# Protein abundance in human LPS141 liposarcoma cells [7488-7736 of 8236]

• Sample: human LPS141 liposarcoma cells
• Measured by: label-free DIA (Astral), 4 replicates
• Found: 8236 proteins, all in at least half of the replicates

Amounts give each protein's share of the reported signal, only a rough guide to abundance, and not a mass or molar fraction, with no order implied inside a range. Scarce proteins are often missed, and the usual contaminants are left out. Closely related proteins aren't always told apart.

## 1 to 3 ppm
gene	name
ABCC10	ATP-binding cassette sub-family C member 10
ACAD10	Acyl-CoA dehydrogenase family member 10
ADAT1	tRNA-specific adenosine deaminase 1
AFG1L	AFG1-like ATPase
AGMAT	Guanidino acid hydrolase, mitochondrial
AKNA	Microtubule organization protein AKNA
ALDH1L1	Cytosolic 10-formyltetrahydrofolate dehydrogenase
ANKRD13D	Ankyrin repeat domain-containing protein 13D
ANKRD39	Ankyrin repeat domain-containing protein 39
ANKRD49	Ankyrin repeat domain-containing protein 49
APBB1	Amyloid beta precursor protein binding family B member 1
ARHGEF26	Rho guanine nucleotide exchange factor 26
ARHGEF6	Rho guanine nucleotide exchange factor 6
ASB3	Ankyrin repeat and SOCS box protein 3
ATF2	Cyclic AMP-dependent transcription factor ATF-2
B3GALNT1	UDP-GalNAc:beta-1,3-N-acetylgalactosaminyltransferase 1
B3GALT5	Beta-1,3-galactosyltransferase 5
BBS4	BBSome complex member BBS4
BLZF1	Golgin-45
BRF2	Transcription factor IIIB 50 kDa subunit
BTBD2	BTB/POZ domain-containing protein 2
C1orf226	Uncharacterized protein C1orf226
C2CD2	C2 domain-containing protein 2
C2orf76	UPF0538 protein C2orf76
CCDC32	Coiled-coil domain-containing protein 32
CCDC80	Coiled-coil domain-containing protein 80
CCDC90B	Coiled-coil domain-containing protein 90B, mitochondrial
CCND3	G1/S-specific cyclin-D3
CCNL2	Cyclin-L2
CDIN1	CDAN1-interacting nuclease 1
CDK14	Cyclin-dependent kinase 14
CEP20	Centrosomal protein 20
CEP95	Centrosomal protein of 95 kDa
CFAP410	Cilia- and flagella-associated protein 410
CFAP418	Cilia- and flagella-associated protein 418
CHKB	Choline/ethanolamine kinase
CHST10	Carbohydrate sulfotransferase 10
CHST12	Carbohydrate sulfotransferase 12
CHSY1	Chondroitin sulfate synthase 1
CLCN2	Chloride channel protein 2
CLCN6	H(+)/Cl(-) exchange transporter 6
CLN8	Protein CLN8
CNST	Consortin
COL16A1	Collagen alpha-1(XVI) chain
CORO2B	Coronin-2B
COX11	Cytochrome c oxidase assembly protein COX11, mitochondrial
CTDSP1	Carboxy-terminal domain RNA polymerase II polypeptide A small phosphatase 1
CYREN	Cell cycle regulator of non-homologous end joining
DNMT3A	DNA (cytosine-5)-methyltransferase 3A
DONSON	Protein downstream neighbor of Son
DYNC1I1	Cytoplasmic dynein 1 intermediate chain 1
E4F1	Transcription factor E4F1
ELL2	RNA polymerase II elongation factor ELL2
EPHB1/EPHB3/EPHA8	Ephrin type-B receptor 1
EVI2B	Protein EVI2B
FAM200C	Protein FAM200C
FAM219B	Protein FAM219B
FAM8A1	Protein FAM8A1
FBLN1	Fibulin-1
FBXO33	F-box only protein 33
FBXO4	F-box only protein 4
FEM1A	Protein fem-1 homolog A
FHIP2B	FHF complex subunit HOOK-interacting protein 2B
GALC	Galactocerebrosidase
GAP43	Neuromodulin
GDF15	Growth/differentiation factor 15
GIMAP5	GTPase IMAP family member 5
GLCCI1	Glucocorticoid-induced transcript 1 protein
GLI3	Transcriptional activator GLI3
GLYCTK	Glycerate kinase
GNB5	Guanine nucleotide-binding protein subunit beta-5
GPANK1	G patch domain and ankyrin repeat-containing protein 1
GPATCH2L	G patch domain-containing protein 2-like
GPC1	Glypican-1
GTF3A	Transcription factor IIIA
GTPBP2	GTP-binding protein 2
HDAC8	Histone deacetylase 8
HDDC3	Guanosine-3',5'-bis(diphosphate) 3'-pyrophosphohydrolase MESH1
HEG1	Protein HEG homolog 1
HOMER2	Homer protein homolog 2
ICE1	Little elongation complex subunit 1
IFFO1/IFFO2	Non-homologous end joining factor IFFO1
IFT46	Intraflagellar transport protein 46 homolog
IL16	Pro-interleukin-16
IL18	Interleukin-18
INO80C	INO80 complex subunit C
IP6K2	Inositol hexakisphosphate kinase 2
IPP	Actin-binding protein IPP
IQSEC2	IQ motif and SEC7 domain-containing protein 2
ITGA9	Integrin alpha-9
ITPKB	Inositol-trisphosphate 3-kinase B
JADE1	Protein Jade-1
JMJD4	2-oxoglutarate and iron-dependent oxygenase JMJD4
JMJD7	Bifunctional peptidase and (3S)-lysyl hydroxylase JMJD7
JRK	Jerky protein homolog
KATNBL1	KATNB1-like protein 1
KCNN4	Intermediate conductance calcium-activated potassium channel protein 4
KCTD17	BTB/POZ domain-containing protein KCTD17
KIAA0586	Protein TALPID3
KIF21B	Kinesin-like protein KIF21B
KIF5A	Kinesin heavy chain isoform 5A
KLF3/KLF12	Krueppel-like factor 3
KLHDC2	Kelch domain-containing protein 2
KLHL12	Kelch-like protein 12
KLHL21	Kelch-like protein 21
KRCC1	Lysine-rich coiled-coil protein 1
LAMC2	Laminin subunit gamma-2
LARP1B	La-related protein 1B
LCORL	Ligand-dependent nuclear receptor corepressor-like protein
LIMK1	LIM domain kinase 1
LPIN2	Phosphatidate phosphatase LPIN2
LPL	Lipoprotein lipase
MAN2A2	Alpha-mannosidase 2x
MAPT	Microtubule-associated protein tau
MARCHF6	E3 ubiquitin-protein ligase MARCHF6
MATN2	Matrilin-2
MBTD1	MBT domain-containing protein 1
MECOM	Histone-lysine N-methyltransferase MECOM
MEF2A	Myocyte-specific enhancer factor 2A
METTL9	Protein-L-histidine N-pros-methyltransferase
MLXIP	MLX-interacting protein
MPLKIP	M-phase-specific PLK1-interacting protein
MSANTD4	Myb/SANT-like DNA-binding domain-containing protein 4
MSL2	E3 ubiquitin-protein ligase MSL2
NAPB	Beta-soluble NSF attachment protein
NCR3LG1	Natural cytotoxicity triggering receptor 3 ligand 1
NEDD9	Enhancer of filamentation 1
NEIL2	Endonuclease 8-like 2
NFIA	Nuclear factor 1 A-type
NFIL3	Nuclear factor interleukin-3-regulated protein
NLRP1	NACHT, LRR and PYD domains-containing protein 1
NMRAL1	NmrA-like family domain-containing protein 1
NOVA1	RNA-binding protein Nova-1
NT5DC3	5'-nucleotidase domain-containing protein 3
NUDT18	8-oxo-dGDP phosphatase NUDT18
OGFOD2	2-oxoglutarate and iron-dependent oxygenase domain-containing protein 2
OMA1	Metalloendopeptidase OMA1, mitochondrial
P4HTM	Transmembrane prolyl 4-hydroxylase
PCDHGA1/PCDHGB6/PCDHGC3/…	Protocadherin gamma-A1
PCNX3	Pecanex-like protein 3
PDE8A	High affinity cAMP-specific and IBMX-insensitive 3',5'-cyclic phosphodiesterase 8A
PHETA1	Sesquipedalian-1
PHYKPL	5-phosphohydroxy-L-lysine phospho-lyase
PIGH	Phosphatidylinositol N-acetylglucosaminyltransferase subunit H
PIP5K1C	Phosphatidylinositol 4-phosphate 5-kinase type-1 gamma
PLBD1	Phospholipase B-like 1
PLSCR4	Phospholipid scramblase 4
PNPLA8	Calcium-independent phospholipase A2-gamma
POLE4	DNA polymerase epsilon subunit 4
POLL	DNA polymerase lambda
PPM1L	Protein phosphatase 1L
PPP1R35	Protein phosphatase 1 regulatory subunit 35
PRAG1	Inactive tyrosine-protein kinase PRAG1
PRKCH	Protein kinase C eta type
PTPMT1	Phosphatidylglycerophosphatase and protein-tyrosine phosphatase 1
PTPRE	Receptor-type tyrosine-protein phosphatase epsilon
PXMP4	Peroxisomal membrane protein 4
RAB30	Ras-related protein Rab-30
RABIF	Guanine nucleotide exchange factor MSS4
RAD54L	DNA repair and recombination protein RAD54-like
RANGRF	Ran guanine nucleotide release factor
RAP2A	Ras-related protein Rap-2a
RAPGEF1	Rap guanine nucleotide exchange factor 1
RBBP8	DNA endonuclease RBBP8
RCBTB1	RCC1 and BTB domain-containing protein 1
RGL2	Ral guanine nucleotide dissociation stimulator-like 2
RGPD5	RANBP2-like and GRIP domain-containing protein 5/6
RILPL2	RILP-like protein 2
RIMKLB	Beta-citrylglutamate synthase B
RNF146	E3 ubiquitin-protein ligase RNF146
RNF170	E3 ubiquitin-protein ligase RNF170
RPP21	Ribonuclease P protein subunit p21
RPS6KC1	Ribosomal protein S6 kinase delta-1
RTL8C/RTL8B/RTL8A	Retrotransposon Gag-like protein 8C
RUNDC1	RUN domain-containing protein 1
RUSC1	AP-4 complex accessory subunit RUSC1
SAMD11	Sterile alpha motif domain-containing protein 11
SDHAF1	Succinate dehydrogenase assembly factor 1, mitochondrial
SENP5	Sentrin-specific protease 5
SENP6	Sentrin-specific protease 6
SENP7	Sentrin-specific protease 7
SETD1B	Histone-lysine N-methyltransferase SETD1B
SFRP1	Secreted frizzled-related protein 1
SFXN5	Sideroflexin-5
SH2D5	SH2 domain-containing protein 5
SIAH2	E3 ubiquitin-protein ligase SIAH2
SLC12A6	Solute carrier family 12 member 6
SLC25A14	Brain mitochondrial carrier protein 1
SLC25A46	Mitochondrial outer membrane protein SLC25A46
SLC25A51/SLC25A52	Mitochondrial nicotinamide adenine dinucleotide transporter SLC25A51
SLC2A13	Proton myo-inositol cotransporter
SLC41A1	Solute carrier family 41 member 1
SLC66A2	Solute carrier family 66 member 2
SLC8A1	Sodium/calcium exchanger 1
SMIM8	Small integral membrane protein 8
SMUG1	Single-strand selective monofunctional uracil DNA glycosylase
SNTA1	Alpha-1-syntrophin
SNX19	Sorting nexin-19
SPATA33	Spermatogenesis-associated protein 33
SREBF1	Sterol regulatory element-binding protein 1
SRSF8	Serine/arginine-rich splicing factor 8
ST3GAL5	Lactosylceramide alpha-2,3-sialyltransferase
STARD5	StAR-related lipid transfer protein 5
STK35	Serine/threonine-protein kinase 35
SUPT20H	Transcription factor SPT20 homolog
SUPT7L	STAGA complex 65 subunit gamma
TADA2A	Transcriptional adapter 2-alpha
TBC1D16	TBC1 domain family member 16
TBX15	T-box transcription factor TBX15
TCHP	Trichoplein keratin filament-binding protein
TEDC1	Tubulin epsilon and delta complex protein 1
TENT2	Poly(A) RNA polymerase GLD2
TGFBR2	TGF-beta receptor type-2
TMCO4	Transmembrane and coiled-coil domain-containing protein 4
TMEM98	Transmembrane protein 98
TMLHE	Trimethyllysine dioxygenase, mitochondrial
TMOD2	Tropomodulin-2
TNFAIP8L1	Tumor necrosis factor alpha-induced protein 8-like protein 1
TNKS	Poly [ADP-ribose] polymerase tankyrase-1
TRIM4	E3 ubiquitin-protein ligase TRIM4
TRMT2B	tRNA (uracil-5-)-methyltransferase homolog B
UNC13B	Protein unc-13 homolog B
USP42	Ubiquitin carboxyl-terminal hydrolase 42
USP9Y	Ubiquitin carboxyl-terminal hydrolase 9Y
VRK3	Serine/threonine-protein kinase VRK3
WDR25	WD repeat-containing protein 25
ZBTB17	Zinc finger and BTB domain-containing protein 17
ZBTB4	Zinc finger and BTB domain-containing protein 4
ZBTB43	Zinc finger and BTB domain-containing protein 43
ZDHHC14	Palmitoyltransferase ZDHHC14
ZFAND3	AN1-type zinc finger protein 3
ZFPM1	Zinc finger protein ZFPM1
ZNF280D	Zinc finger protein 280D
ZNF646	Zinc finger protein 646
ZNF672	Zinc finger protein 672

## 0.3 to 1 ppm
gene_name	name
BRPF3	Bromodomain and PHD finger-containing protein 3
CLYBL	Citramalyl-CoA lyase, mitochondrial
FRMD4B	FERM domain-containing protein 4B
HDAC5	Histone deacetylase 5
HEXD	Hexosaminidase D
HIGD2A	HIG1 domain family member 2A, mitochondrial
KLHL25	Kelch-like protein 25
NPRL2	GATOR1 complex protein NPRL2
PTGS2	Prostaglandin G/H synthase 2
RGS12	Regulator of G-protein signaling 12
SLC35F5	Solute carrier family 35 member F5
STRIP2	Striatin-interacting protein 2
TTC31	Tetratricopeptide repeat protein 31
ZDHHC18	Palmitoyltransferase ZDHHC18